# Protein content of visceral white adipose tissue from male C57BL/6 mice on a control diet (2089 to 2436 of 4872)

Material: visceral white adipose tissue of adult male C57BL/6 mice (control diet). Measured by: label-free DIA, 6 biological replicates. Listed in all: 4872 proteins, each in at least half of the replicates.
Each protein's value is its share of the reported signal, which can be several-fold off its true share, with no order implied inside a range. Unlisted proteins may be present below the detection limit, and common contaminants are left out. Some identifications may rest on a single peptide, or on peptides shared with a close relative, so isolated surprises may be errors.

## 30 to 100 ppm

| symbol | protein |
| --- | --- |
| Abca9 | ATP-binding cassette sub-family A member 9 |
| Abcc1 | Multidrug resistance-associated protein 1 |
| Abcf1 | ATP-binding cassette sub-family F member 1 |
| Abcg2 | Broad substrate specificity ATP-binding cassette transporter ABCG2 |
| Abhd4 | (Lyso)-N-acylphosphatidylethanolamine lipase |
| Acsf3 | Malonate--CoA ligase ACSF3, mitochondrial |
| Add1 | Alpha-adducin |
| Adprh | ADP-ribosylhydrolase ARH1 |
| Adprs | ADP-ribosylhydrolase ARH3 |
| Aebp1 | Adipocyte enhancer-binding protein 1 |
| Afdn | Afadin |
| Agk | Acylglycerol kinase, mitochondrial |
| Agmo | Alkylglycerol monooxygenase |
| Akr1e2 | 1,5-anhydro-D-fructose reductase |
| Alg10b | Dol-P-Glc:Glc(2)Man(9)GlcNAc(2)-PP-Dol alpha-1,2-glucosyltransferase |
| Alyref | THO complex subunit 4 |
| Ampd3 | AMP deaminase 3 |
| Amy2a5 | Pancreatic alpha-amylase 2a5 |
| Ank3 | Ankyrin-3 |
| Ano6 | Anoctamin-6 |
| Aox1 | Aldehyde oxidase 1 |
| Arl2 | ADP-ribosylation factor-like protein 2 |
| Arl8a | ADP-ribosylation factor-like protein 8A |
| Armc5 | Armadillo repeat-containing protein 5 |
| Arpin | Arpin |
| Atg7 | Ubiquitin-like modifier-activating enzyme ATG7 |
| Atp6v1f | V-type proton ATPase subunit F |
| Atp6v1g1 | V-type proton ATPase subunit G 1 |
| Atp8a1 | Phospholipid-transporting ATPase IA |
| Bcap31 | B-cell receptor-associated protein 31 |
| Bin1 | Myc box-dependent-interacting protein 1 |
| Birc6 | Dual E2 ubiquitin-conjugating enzyme/E3 ubiquitin-protein ligase BIRC6 |
| Bloc1s4 | Biogenesis of lysosome-related organelles complex 1 subunit 4 |
| Btd | Biotinidase |
| Bub3 | Mitotic checkpoint protein BUB3 |
| C1qc | Complement C1q subcomponent subunit C |
| C2 | Complement C2 |
| C4bpa | C4b-binding protein |
| C8b | Complement component C8 beta chain |
| C9 | Complement component C9 |
| Cad | Multifunctional protein CAD |
| Capza1 | F-actin-capping protein subunit alpha-1 |
| Cars1 | Cysteine--tRNA ligase, cytoplasmic |
| Ccar1 | Cell division cycle and apoptosis regulator protein 1 |
| Ccs | Copper chaperone for superoxide dismutase |
| Cd109 | CD109 antigen |
| Cd200 | OX-2 membrane glycoprotein |
| Cd38 | ADP-ribosyl cyclase/cyclic ADP-ribose hydrolase 1 |
| Cdc16 | Cell division cycle protein 16 homolog |
| Cdc37 | Hsp90 co-chaperone Cdc37 |
| Cdc42ep1 | Cdc42 effector protein 1 |
| Celf2 | CUGBP Elav-like family member 2 |
| Cert1 | Ceramide transfer protein |
| Chchd4 | Mitochondrial intermembrane space import and assembly protein 40 |
| Chmp1a | Charged multivesicular body protein 1a |
| Ckmt2 | Creatine kinase S-type, mitochondrial |
| Clec10a | C-type lectin domain family 10 member A |
| Clpx | ATP-dependent clpX-like chaperone, mitochondrial |
| Cnn3 | Calponin-3 |
| Cobll1 | Cordon-bleu protein-like 1 |
| Col2a1 | Collagen alpha-1(II) chain |
| Comt | Catechol O-methyltransferase |
| Cope | Coatomer subunit epsilon |
| Cops5 | COP9 signalosome complex subunit 5 |
| Cops8 | COP9 signalosome complex subunit 8 |
| Coro7 | Coronin-7 |
| Cpne2 | Copine-2 |
| Cryzl2 | Quinone oxidoreductase-like protein 2 |
| Csf1r | Macrophage colony-stimulating factor 1 receptor |
| Csk | Tyrosine-protein kinase CSK |
| Csnk2b | Casein kinase II subunit beta |
| Ctnna1 | Catenin alpha-1 |
| Ctu1 | Cytoplasmic tRNA 2-thiolation protein 1 |
| Cul3 | Cullin-3 |
| Cyrib | CYFIP-related Rac1 interactor B |
| D3Ertd751e | UPF0462 protein C4orf33 homolog |
| Dazap1 | DAZ-associated protein 1 |
| Dctn3 | Dynactin subunit 3 |
| Ddah1 | N(G),N(G)-dimethylarginine dimethylaminohydrolase 1 |
| Ddi2 | Protein DDI1 homolog 2 |
| Ddx6 | Probable ATP-dependent RNA helicase DDX6 |
| Dek | Protein DEK |
| Dgke | Diacylglycerol kinase epsilon |
| Dglucy | D-glutamate cyclase, mitochondrial |
| Dhcr7 | 7-dehydrocholesterol reductase |
| Dhrs11 | Dehydrogenase/reductase SDR family member 11 |
| Dhx15 | ATP-dependent RNA helicase DHX15 |
| Dnaja2 | DnaJ homolog subfamily A member 2 |
| Dnajb11 | DnaJ homolog subfamily B member 11 |
| Dnajc24 | DnaJ homolog subfamily C member 24 |
| Dnm1 | Dynamin-1 |
| Dock7 | Dedicator of cytokinesis protein 7 |
| Dpp7 | Dipeptidyl peptidase 2 |
| Drap1 | Dr1-associated corepressor |
| Dync1li2 | Cytoplasmic dynein 1 light intermediate chain 2 |
| Ece1 | Endothelin-converting enzyme 1 |
| Eci2 | Enoyl-CoA delta isomerase 2 |
| Ecpas | Proteasome adapter and scaffold protein ECM29 |
| Eif2s2 | Eukaryotic translation initiation factor 2 subunit 2 |
| Eif4g1 | Eukaryotic translation initiation factor 4 gamma 1 |
| Eipr1 | EARP and GARP complex-interacting protein 1 |
| Elp3 | Elongator complex protein 3 |
| Emc2 | ER membrane protein complex subunit 2 |
| Emd | Emerin |
| Eng | Endoglin |
| Enoph1 | Enolase-phosphatase E1 |
| Enpp4 | Bis(5'-adenosyl)-triphosphatase enpp4 |
| Eps8 | Epidermal growth factor receptor kinase substrate 8 |
| Erbin | Erbin |
| Esam | Endothelial cell-selective adhesion molecule |
| Exoc2 | Exocyst complex component 2 |
| Exoc8 | Exocyst complex component 8 |
| Ezr | Ezrin |
| Fads1 | Acyl-CoA (8-3)-desaturase |
| Fam114a2 | Protein FAM114A2 |
| Fbxl20 | F-box/LRR-repeat protein 20 |
| Fcho2 | F-BAR domain only protein 2 |
| Fis1 | Mitochondrial fission 1 protein |
| Fkbp4 | Peptidyl-prolyl cis-trans isomerase FKBP4 |
| Fntb | Protein farnesyltransferase subunit beta |
| Folr2 | Folate receptor beta |
| Fry | Protein furry homolog |
| Fuca1 | Tissue alpha-L-fucosidase |
| G3bp2 | Ras GTPase-activating protein-binding protein 2 |
| Gak | Cyclin-G-associated kinase |
| Gapvd1 | GTPase-activating protein and VPS9 domain-containing protein 1 |
| Gatad2a | Transcriptional repressor p66 alpha |
| Gatd1 | Glutamine amidotransferase-like class 1 domain-containing protein 1 |
| Gba1 | Lysosomal acid glucosylceramidase |
| Gcsh | Glycine cleavage system H protein, mitochondrial |
| Gfm1 | Elongation factor G, mitochondrial |
| Gga1 | ADP-ribosylation factor-binding protein GGA1 |
| Gga2 | ADP-ribosylation factor-binding protein GGA2 |
| Git1 | ARF GTPase-activating protein GIT1 |
| Glg1 | Golgi apparatus protein 1 |
| Gls | Glutaminase kidney isoform, mitochondrial |
| Gltp | Glycolipid transfer protein |
| Gmppa | Mannose-1-phosphate guanylyltransferase regulatory subunit alpha |
| Gmpr2 | GMP reductase 2 |
| Gna13 | Guanine nucleotide-binding protein subunit alpha-13 |
| Gnao1 | Guanine nucleotide-binding protein G(o) subunit alpha |
| Gnpda1 | Glucosamine-6-phosphate deaminase 1 |
| Gns | N-acetylglucosamine-6-sulfatase |
| Gorasp2 | Golgi reassembly-stacking protein 2 |
| Gpaa1 | GPI-anchor transamidase component GPAA1 |
| H2-Ab1 | H-2 class II histocompatibility antigen, A beta chain |
| Hic2 | Hypermethylated in cancer 2 protein |
| Hint3 | Adenosine 5'-monophosphoramidase HINT3 |
| Hmgb2 | High mobility group protein B2 |
| Hnrnpa0 | Heterogeneous nuclear ribonucleoprotein A0 |
| Hnrnpll | Heterogeneous nuclear ribonucleoprotein L-like |
| Hook3 | Protein Hook homolog 3 |
| Hpcal1 | Hippocalcin-like protein 1 |
| Hpd | 4-hydroxyphenylpyruvate dioxygenase |
| Hspa13 | Heat shock 70 kDa protein 13 |
| Hsph1 | Heat shock protein 105 kDa |
| Huwe1 | E3 ubiquitin-protein ligase HUWE1 |
| Ier3ip1 | Immediate early response 3-interacting protein 1 |
| Igf2r | Cation-independent mannose-6-phosphate receptor |
| Igfals | Insulin-like growth factor-binding protein complex acid labile subunit |
| Igkv5-48 | Immunoglobulin kappa variable 5-48 |
| Ilf3 | Interleukin enhancer-binding factor 3 |
| Inpp1 | Inositol polyphosphate 1-phosphatase |
| Iqgap2 | Ras GTPase-activating-like protein IQGAP2 |
| Islr | Immunoglobulin superfamily containing leucine-rich repeat protein |
| Itga5 | Integrin alpha-5 |
| Itgam | Integrin alpha-M |
| Itgb2 | Integrin beta-2 |
| Jchain | Immunoglobulin J chain |
| Khdrbs1 | KH domain-containing, RNA-binding, signal transduction-associated protein 1 |
| Kpna6 | Importin subunit alpha-7 |
| Lamtor1 | Ragulator complex protein LAMTOR1 |
| Lancl1 | Glutathione S-transferase LANCL1 |
| Las1l | Ribosomal biogenesis protein LAS1L |
| Lims1 | LIM and senescent cell antigen-like-containing domain protein 1 |
| Lims2 | LIM and senescent cell antigen-like-containing domain protein 2 |
| Lin7c | Protein lin-7 homolog C |
| Lmnb2 | Lamin-B2 |
| Loxl1 | Lysyl oxidase homolog 1 |
| Lypla2 | Acyl-protein thioesterase 2 |
| Lyve1 | Lymphatic vessel endothelial hyaluronic acid receptor 1 |
| Lyz2 | Lysozyme C-2 |
| Lzic | Protein LZIC |
| Macroh2a2 | Core histone macro-H2A.2 |
| Man2a1 | Alpha-mannosidase 2 |
| Mfap2 | Microfibrillar-associated protein 2 |
| Mogat1 | 2-acylglycerol O-acyltransferase 1 |
| Mogs | Mannosyl-oligosaccharide glucosidase |
| Mt-Cyb | Cytochrome b |
| Mtch1 | Mitochondrial carrier homolog 1 |
| Mtmr9 | Myotubularin-related protein 9 |
| Myh14 | Myosin-14 |
| Nae1 | NEDD8-activating enzyme E1 regulatory subunit |
| Nans | N-acetylneuraminate-9-phosphate synthase |
| Napepld | N-acyl-phosphatidylethanolamine-hydrolyzing phospholipase D |
| Naprt | Nicotinate phosphoribosyltransferase |
| Ncf2 | Neutrophil cytosol factor 2 |
| Nckap1 | Nck-associated protein 1 |
| Ndufa7 | NADH dehydrogenase [ubiquinone] 1 alpha subcomplex subunit 7 |
| Ndufb7 | NADH dehydrogenase [ubiquinone] 1 beta subcomplex subunit 7 |
| Ndufb8 | NADH dehydrogenase [ubiquinone] 1 beta subcomplex subunit 8, mitochondrial |
| Necap2 | Adaptin ear-binding coat-associated protein 2 |
| Nek9 | Serine/threonine-protein kinase Nek9 |
| Nenf | Neudesin |
| Nif3l1 | NIF3-like protein 1 |
| Nit1 | Deaminated glutathione amidase |
| Nol3 | Nucleolar protein 3 |
| Nrbp1 | Nuclear receptor-binding protein |
| Nrbp2 | Nuclear receptor-binding protein 2 |
| Nt5c | 5'(3')-deoxyribonucleotidase, cytosolic type |
| Nt5c2 | Cytosolic purine 5'-nucleotidase |
| Nubp2 | Cytosolic Fe-S cluster assembly factor NUBP2 |
| Nudt2 | Bis(5'-nucleosyl)-tetraphosphatase [asymmetrical] |
| Nudt3 | Diphosphoinositol polyphosphate phosphohydrolase 1 |
| Nudt4 | Diphosphoinositol polyphosphate phosphohydrolase 2 |
| Ociad1 | OCIA domain-containing protein 1 |
| Odr4 | Protein odr-4 homolog |
| Opa1 | Dynamin-like GTPase OPA1, mitochondrial |
| Osbpl11 | Oxysterol-binding protein-related protein 11 |
| Pdap1 | 28 kDa heat- and acid-stable phosphoprotein |
| Pdcd10 | Programmed cell death protein 10 |
| Pex13 | Peroxisomal membrane protein PEX13 |
| Pex5 | Peroxisomal targeting signal 1 receptor |
| Pfkm | ATP-dependent 6-phosphofructokinase, muscle type |
| Pgghg | Protein-glucosylgalactosylhydroxylysine glucosidase |
| Pglyrp2 | N-acetylmuramoyl-L-alanine amidase |
| Pgm3 | Phosphoacetylglucosamine mutase |
| Phka2 | Phosphorylase b kinase regulatory subunit alpha, liver isoform |
| Phyhd1 | Phytanoyl-CoA dioxygenase domain-containing protein 1 |
| Pithd1 | PITH domain-containing protein 1 |
| Pitpna | Phosphatidylinositol transfer protein alpha isoform |
| Pitrm1 | Presequence protease, mitochondrial |
| Pkhd1l1 | Fibrocystin-L |
| Pla2g15 | Lysosomal phospholipase A and acyltransferase |
| Plcb3 | 1-phosphatidylinositol 4,5-bisphosphate phosphodiesterase beta-3 |
| Plekho2 | Pleckstrin homology domain-containing family O member 2 |
| Plod3 | Multifunctional procollagen lysine hydroxylase and glycosyltransferase LH3 |
| Pnpt1 | Polyribonucleotide nucleotidyltransferase 1, mitochondrial |
| Poglut1 | Protein O-glucosyltransferase 1 |
| Poglut3 | Protein O-glucosyltransferase 3 |
| Ppm1a | Protein phosphatase 1A |
| Ppp2r5e | Serine/threonine-protein phosphatase 2A 56 kDa regulatory subunit epsilon isoform |
| Ppt1 | Palmitoyl-protein thioesterase 1 |
| Prcp | Lysosomal Pro-X carboxypeptidase |
| Prpsap2 | Phosphoribosyl pyrophosphate synthase-associated protein 2 |
| Prune1 | Exopolyphosphatase PRUNE1 |
| Psmd7 | 26S proteasome non-ATPase regulatory subunit 7 |
| Psme2 | Proteasome activator complex subunit 2 |
| Psme3ip1 | PSME3-interacting protein |
| Ptgfrn | Prostaglandin F2 receptor negative regulator |
| Ptgr1 | Prostaglandin reductase 1 |
| Ptk2 | Focal adhesion kinase 1 |
| Ptpn6 | Tyrosine-protein phosphatase non-receptor type 6 |
| Ptprc | Receptor-type tyrosine-protein phosphatase C |
| Pxn | Paxillin |
| Rab31 | Ras-related protein Rab-31 |
| Rab3gap1 | Rab3 GTPase-activating protein catalytic subunit |
| Rabl2 | Rab-like protein 2A |
| Rad23a | UV excision repair protein RAD23 homolog A |
| Raly | RNA-binding protein Raly |
| Rbm14 | RNA-binding protein 14 |
| Rbm15b | Putative RNA-binding protein 15B |
| Rbp1 | Retinol-binding protein 1 |
| Rcc1 | Regulator of chromosome condensation |
| Rcn1 | Reticulocalbin-1 |
| Rela | Transcription factor p65 |
| Retreg3 | Reticulophagy regulator 3 |
| Retsat | All-trans-retinol 13,14-reductase |
| Rigi | Antiviral innate immune response receptor RIG-I |
| Rimoc1 | RAB7A-interacting MON1-CCZ1 complex subunit 1 |
| Rmdn1 | Regulator of microtubule dynamics protein 1 |
| Romo1 | Reactive oxygen species modulator 1 |
| Rpl21 | Large ribosomal subunit protein eL21 |
| Rpl35 | Large ribosomal subunit protein uL29 |
| Rtcb | RNA-splicing ligase RtcB homolog |
| Rufy2 | RUN and FYVE domain-containing protein 2 |
| Sar1a | Small COPII coat GTPase SAR1A |
| Scamp3 | Secretory carrier-associated membrane protein 3 |
| Sec23ip | SEC23-interacting protein |
| Sec61a2 | Protein transport protein Sec61 subunit alpha isoform 2 |
| Septin10 | Septin-10 |
| Serhl | Serine hydrolase-like protein |
| Serpinb8 | Serpin B8 |
| Set | Protein SET |
| Setd7 | Histone-lysine N-methyltransferase SETD7 |
| Sf1 | Splicing factor 1 |
| Sgcb | Beta-sarcoglycan |
| Shpk | Sedoheptulokinase |
| Slc27a4 | Long-chain fatty acid transport protein 4 |
| Slc38a10 | Solute carrier family 38 member 10 |
| Slc39a7 | Zinc transporter SLC39A7 |
| Slc44a1 | Choline transporter-like protein 1 |
| Smg1 | Serine/threonine-protein kinase SMG1 |
| Snca | Alpha-synuclein |
| Snrpa | U1 small nuclear ribonucleoprotein A |
| Snrpd2 | Small nuclear ribonucleoprotein Sm D2 |
| Snw1 | SNW domain-containing protein 1 |
| Snx18 | Sorting nexin-18 |
| Snx4 | Sorting nexin-4 |
| Sp100 | Nuclear autoantigen Sp-100 |
| Spryd7 | SPRY domain-containing protein 7 |
| Spta1 | Spectrin alpha chain, erythrocytic 1 |
| Srrm2 | Serine/arginine repetitive matrix protein 2 |
| Sspn | Sarcospan |
| Stk39 | STE20/SPS1-related proline-alanine-rich protein kinase |
| Strn3 | Striatin-3 |
| Stxbp2 | Syntaxin-binding protein 2 |
| Suclg2 | Succinate--CoA ligase [GDP-forming] subunit beta, mitochondrial |
| Surf6 | Surfeit locus protein 6 |
| Syap1 | Synapse-associated protein 1 |
| Tapbpl | Tapasin-related protein |
| Tapt1 | Transmembrane anterior posterior transformation protein 1 |
| Tbc1d10b | TBC1 domain family member 10B |
| Tbcc | Tubulin-specific chaperone C |
| Tbl2 | Transducin beta-like protein 2 |
| Tcea1 | Transcription elongation factor A protein 1 |
| Tgtp2/Tgtp1 | T-cell-specific guanine nucleotide triphosphate-binding protein 2 |
| Thbs1 | Thrombospondin-1 |
| Timm8a1 | Mitochondrial import inner membrane translocase subunit Tim8 A |
| Timp1 | Metalloproteinase inhibitor 1 |
| Tm9sf2 | Transmembrane 9 superfamily member 2 |
| Tmem135 | Transmembrane protein 135 |
| Tmem245 | Transmembrane protein 245 |
| Tmem30a | Cell cycle control protein 50A |
| Tmx2 | Thioredoxin-related transmembrane protein 2 |
| Tmx4 | Thioredoxin-related transmembrane protein 4 |
| Tnpo1 | Transportin-1 |
| Tnpo3 | Transportin-3 |
| Tor1aip2 | Torsin-1A-interacting protein 2 |
| Trappc12 | Trafficking protein particle complex subunit 12 |
| Tsn | Translin |
| Tsnax | Translin-associated protein X |
| Tubal3 | Tubulin alpha chain-like 3 |
| Txlna | Alpha-taxilin |
| Uba5 | Ubiquitin-like modifier-activating enzyme 5 |
| Ube2z | Ubiquitin-conjugating enzyme E2 Z |
| Uchl3 | Ubiquitin carboxyl-terminal hydrolase isozyme L3 |
| Ufsp2 | Ufm1-specific protease 2 |
| Uqcr10 | Cytochrome b-c1 complex subunit 9 |
| Urod | Uroporphyrinogen decarboxylase |
| Vps18 | Vacuolar protein sorting-associated protein 18 homolog |
| Vps36 | Vacuolar protein-sorting-associated protein 36 |
| Wdr11 | WD repeat-containing protein 11 |
| Wipi1 | WD repeat domain phosphoinositide-interacting protein 1 |
| Xab2 | Pre-mRNA-splicing factor SYF1 |
| Yipf4 | Protein YIPF4 |
| Ykt6 | Synaptobrevin homolog YKT6 |
| Zmpste24 | CAAX prenyl protease 1 homolog |